**Proteome of the human OCI-AML5 acute myeloid leukemia cell line [1-280 of 5883]**

OCI-AML5 is a human acute myeloid leukemia cell line. It was profiled by label-free mass spectrometry as part of a panel of leukemia lines, in a study of how KMT2A-rearranged leukemias depend on the immunoproteasome, a form of the proteasome that contains catalytic subunits such as PSMB8.

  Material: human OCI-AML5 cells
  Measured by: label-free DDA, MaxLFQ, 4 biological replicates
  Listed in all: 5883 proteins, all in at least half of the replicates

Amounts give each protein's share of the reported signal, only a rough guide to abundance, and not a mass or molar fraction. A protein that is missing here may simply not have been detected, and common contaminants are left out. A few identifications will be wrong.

| rank | symbol | share (%) |
| --- | --- | --- |
| 1 | ACTG1 | 1.3 |
| 2 | EEF1A1/EEF1A1P5 | 1.1 |
| 3 | GAPDH | 1.1 |
| 4 | EEF2 | 1 |
| 5 | HSP90AB1 | 0.94 |
| 6 | H2AC18/H2AC20 | 0.87 |
| 7 | ENO1 | 0.85 |
| 8 | HSPA8 | 0.82 |
| 9 | H2BC4/H2BC12/H2BC12L/… | 0.74 |
| 10 | TUBA1B | 0.67 |
| 11 | TUBB | 0.66 |
| 12 | PKM | 0.64 |
| 13 | ALDOA | 0.63 |
| 14 | MYH9 | 0.61 |
| 15 | LCP1 | 0.54 |
| 16 | HSPD1 | 0.54 |
| 17 | CALR | 0.5 |
| 18 | FLNA | 0.5 |
| 19 | HNRNPA2B1 | 0.47 |
| 20 | NCL | 0.44 |
| 21 | PGK1 | 0.44 |
| 22 | PRKDC | 0.4 |
| 23 | CFL1 | 0.4 |
| 24 | HNRNPU | 0.39 |
| 25 | HSPA5 | 0.38 |
| 26 | LDHA | 0.37 |
| 27 | FASN | 0.37 |
| 28 | HNRNPK | 0.36 |
| 29 | TKT | 0.36 |
| 30 | P4HB | 0.36 |
| 31 | TPI1 | 0.36 |
| 32 | NPM1 | 0.36 |
| 33 | PPIA | 0.35 |
| 34 | H1-2 | 0.35 |
| 35 | H4C1 | 0.35 |
| 36 | AHNAK | 0.34 |
| 37 | HSPA9 | 0.34 |
| 38 | TPM3 | 0.32 |
| 39 | MSN | 0.32 |
| 40 | VIM | 0.32 |
| 41 | HSP90AA1 | 0.32 |
| 42 | TLN1 | 0.31 |
| 43 | ATP5F1B | 0.31 |
| 44 | ACTN4 | 0.3 |
| 45 | ATP5F1A | 0.3 |
| 46 | HSPB1 | 0.28 |
| 47 | PFN1 | 0.28 |
| 48 | CORO1A | 0.28 |
| 49 | HNRNPA1 | 0.27 |
| 50 | HNRNPM | 0.25 |
| 51 | LGALS1 | 0.24 |
| 52 | EIF4A1 | 0.24 |
| 53 | LMNB1 | 0.24 |
| 54 | LDHB | 0.24 |
| 55 | YWHAE | 0.24 |
| 56 | HSP90B1 | 0.23 |
| 57 | LRPPRC | 0.23 |
| 58 | STIP1 | 0.22 |
| 59 | PRDX1 | 0.22 |
| 60 | CCT8 | 0.22 |
| 61 | RPS3A | 0.21 |
| 62 | HNRNPH1 | 0.21 |
| 63 | CLTC | 0.21 |
| 64 | PNP | 0.21 |
| 65 | MDH2 | 0.21 |
| 66 | PGAM1 | 0.2 |
| 67 | GPI | 0.2 |
| 68 | TAGLN2 | 0.2 |
| 69 | RPL3 | 0.2 |
| 70 | CCT2 | 0.19 |
| 71 | RPL4 | 0.19 |
| 72 | VCP | 0.19 |
| 73 | PTMA | 0.19 |
| 74 | RPS3 | 0.19 |
| 75 | SERBP1 | 0.19 |
| 76 | PCBP1 | 0.19 |
| 77 | DHX9 | 0.19 |
| 78 | PDIA3 | 0.19 |
| 79 | H3C15 | 0.18 |
| 80 | HNRNPC | 0.18 |
| 81 | UBA1 | 0.18 |
| 82 | EIF5A/EIF5AL1 | 0.18 |
| 83 | XRCC6 | 0.18 |
| 84 | CAP1 | 0.18 |
| 85 | TCP1 | 0.18 |
| 86 | TUBB4B | 0.18 |
| 87 | RPS27A | 0.18 |
| 88 | PARP1 | 0.18 |
| 89 | ARHGDIB | 0.18 |
| 90 | TRIM28 | 0.18 |
| 91 | CAT | 0.18 |
| 92 | PTBP1 | 0.18 |
| 93 | ILF3 | 0.17 |
| 94 | XRCC5 | 0.17 |
| 95 | DDX5 | 0.17 |
| 96 | CCT3 | 0.17 |
| 97 | CCT5 | 0.17 |
| 98 | HNRNPL | 0.17 |
| 99 | YWHAZ | 0.17 |
| 100 | EEF1G | 0.17 |
| 101 | TALDO1 | 0.17 |
| 102 | CCT6A | 0.17 |
| 103 | CCT4 | 0.17 |
| 104 | RPS5 | 0.16 |
| 105 | H1-5 | 0.16 |
| 106 | FSCN1 | 0.16 |
| 107 | STMN1 | 0.16 |
| 108 | RNH1 | 0.16 |
| 109 | RPLP0/RPLP0P6 | 0.16 |
| 110 | RPL6 | 0.15 |
| 111 | RPL7A | 0.15 |
| 112 | PA2G4 | 0.15 |
| 113 | RPL12 | 0.15 |
| 114 | ANXA6 | 0.15 |
| 115 | TUFM | 0.15 |
| 116 | FABP5 | 0.15 |
| 117 | RPL7 | 0.15 |
| 118 | RPLP2 | 0.15 |
| 119 | EPRS1 | 0.15 |
| 120 | PABPC1 | 0.15 |
| 121 | RPS4X | 0.15 |
| 122 | TMSB4X | 0.15 |
| 123 | EIF3A | 0.15 |
| 124 | RAN | 0.15 |
| 125 | EEF1D | 0.15 |
| 126 | NME2 | 0.14 |
| 127 | SFPQ | 0.14 |
| 128 | RACK1 | 0.14 |
| 129 | SLC25A6 | 0.14 |
| 130 | RPS2 | 0.14 |
| 131 | HNRNPA3 | 0.14 |
| 132 | RPL10A | 0.14 |
| 133 | SERPINB1 | 0.14 |
| 134 | PRDX2 | 0.14 |
| 135 | CSE1L | 0.14 |
| 136 | CALM1 | 0.14 |
| 137 | GSN | 0.14 |
| 138 | RPS19 | 0.13 |
| 139 | KPNB1 | 0.13 |
| 140 | CANX | 0.13 |
| 141 | PYGL | 0.13 |
| 142 | PPP2R1A | 0.13 |
| 143 | CCT7 | 0.13 |
| 144 | APEX1 | 0.13 |
| 145 | MATR3 | 0.13 |
| 146 | HSPH1 | 0.13 |
| 147 | MTHFD1 | 0.13 |
| 148 | KHSRP | 0.13 |
| 149 | GDI2 | 0.13 |
| 150 | RPSA | 0.13 |
| 151 | SOD1 | 0.13 |
| 152 | PLEC | 0.13 |
| 153 | PRDX6 | 0.13 |
| 154 | RPL15 | 0.13 |
| 155 | HSPA4 | 0.12 |
| 156 | PARK7 | 0.12 |
| 157 | IMPDH2 | 0.12 |
| 158 | ACTR3 | 0.12 |
| 159 | TXN | 0.12 |
| 160 | DYNC1H1 | 0.12 |
| 161 | ITGB2 | 0.12 |
| 162 | DDX21 | 0.12 |
| 163 | HNRNPD | 0.12 |
| 164 | HNRNPR | 0.12 |
| 165 | RBBP4 | 0.12 |
| 166 | PGD | 0.12 |
| 167 | RPL17 | 0.12 |
| 168 | ANP32A | 0.12 |
| 169 | HMGB1/HMGB1P1 | 0.12 |
| 170 | SET | 0.12 |
| 171 | ACTC1/ACTA1 | 0.11 |
| 172 | GANAB | 0.11 |
| 173 | MCM3 | 0.11 |
| 174 | RPN1 | 0.11 |
| 175 | RPL5 | 0.11 |
| 176 | FKBP4 | 0.11 |
| 177 | ACLY | 0.11 |
| 178 | PTPN6 | 0.11 |
| 179 | SYNCRIP | 0.11 |
| 180 | DIAPH1 | 0.11 |
| 181 | TPR | 0.11 |
| 182 | RPL11 | 0.11 |
| 183 | MCM6 | 0.11 |
| 184 | CLIC1 | 0.11 |
| 185 | PCNA | 0.1 |
| 186 | FH | 0.1 |
| 187 | VARS1 | 0.1 |
| 188 | NONO | 0.1 |
| 189 | SNRNP200 | 0.1 |
| 190 | MACROH2A1 | 0.1 |
| 191 | EIF4G1 | 0.1 |
| 192 | RPL8 | 0.1 |
| 193 | DPYSL2 | 0.1 |
| 194 | SF3B1 | 0.099 |
| 195 | RPS6 | 0.098 |
| 196 | PHB1 | 0.098 |
| 197 | ARHGDIA | 0.097 |
| 198 | AK2 | 0.097 |
| 199 | RPS9 | 0.096 |
| 200 | RPS13 | 0.096 |
| 201 | MDH1 | 0.096 |
| 202 | H2AC11/H2AC14/H2AC12/… | 0.096 |
| 203 | NAP1L1 | 0.094 |
| 204 | MOB4 | 0.094 |
| 205 | PRPF8 | 0.093 |
| 206 | GCN1 | 0.092 |
| 207 | GSTP1 | 0.092 |
| 208 | PAICS | 0.092 |
| 209 | CA2 | 0.091 |
| 210 | C1QBP | 0.091 |
| 211 | PSME1 | 0.091 |
| 212 | RPL26 | 0.091 |
| 213 | SND1 | 0.09 |
| 214 | RPS7 | 0.09 |
| 215 | DDX39B | 0.09 |
| 216 | WDR1 | 0.089 |
| 217 | SSB | 0.089 |
| 218 | YWHAB | 0.089 |
| 219 | DDX3X | 0.089 |
| 220 | MCM4 | 0.089 |
| 221 | VDAC1 | 0.089 |
| 222 | PEBP1 | 0.089 |
| 223 | RPS12 | 0.089 |
| 224 | PPA1 | 0.088 |
| 225 | ARPC1B | 0.088 |
| 226 | ATIC | 0.087 |
| 227 | MAN2B1 | 0.086 |
| 228 | HDGF | 0.086 |
| 229 | SHMT2 | 0.086 |
| 230 | RPS8 | 0.086 |
| 231 | DUT | 0.085 |
| 232 | RCC2 | 0.085 |
| 233 | DDX17 | 0.085 |
| 234 | IMMT | 0.085 |
| 235 | YWHAG | 0.084 |
| 236 | RPS18 | 0.084 |
| 237 | IQGAP1 | 0.084 |
| 238 | NASP | 0.083 |
| 239 | ATP1A1 | 0.083 |
| 240 | HNRNPA0 | 0.083 |
| 241 | ZYX | 0.083 |
| 242 | ACO2 | 0.082 |
| 243 | LAP3 | 0.082 |
| 244 | CAPZB | 0.082 |
| 245 | TOP2B | 0.082 |
| 246 | RPLP1 | 0.081 |
| 247 | RPS10-NUDT3 | 0.08 |
| 248 | PSMD2 | 0.08 |
| 249 | MKI67 | 0.079 |
| 250 | RNPEP | 0.079 |
| 251 | UQCRC2 | 0.079 |
| 252 | ANXA5 | 0.079 |
| 253 | RPS11 | 0.079 |
| 254 | EIF3C/EIF3CL | 0.078 |
| 255 | RPL18 | 0.077 |
| 256 | RPL13 | 0.077 |
| 257 | EIF3B | 0.077 |
| 258 | RPL19 | 0.077 |
| 259 | YBX1 | 0.077 |
| 260 | AARS1 | 0.077 |
| 261 | SPTAN1 | 0.076 |
| 262 | CAD | 0.076 |
| 263 | ACAT1 | 0.076 |
| 264 | IPO5 | 0.076 |
| 265 | PHB2 | 0.075 |
| 266 | ACTN1 | 0.075 |
| 267 | RPS25 | 0.074 |
| 268 | HSPA1A | 0.074 |
| 269 | STOM | 0.074 |
| 270 | RPL23A | 0.074 |
| 271 | MCM7 | 0.074 |
| 272 | HSPE1 | 0.073 |
| 273 | RBMX | 0.073 |
| 274 | RPL23 | 0.073 |
| 275 | RPS14 | 0.073 |
| 276 | EFTUD2 | 0.073 |
| 277 | NUDC | 0.072 |
| 278 | SPTBN1 | 0.072 |
| 279 | MCM5 | 0.072 |
| 280 | PRDX3 | 0.072 |

Cytoplasmic actin, translation elongation factors, glycolytic enzymes and heat shock chaperones lead the list, as in most proliferating cultured cells. Leukocyte cytoskeletal proteins such as plastin-2 (LCP1) and coronin-1A also rank high, fitting a hematopoietic origin.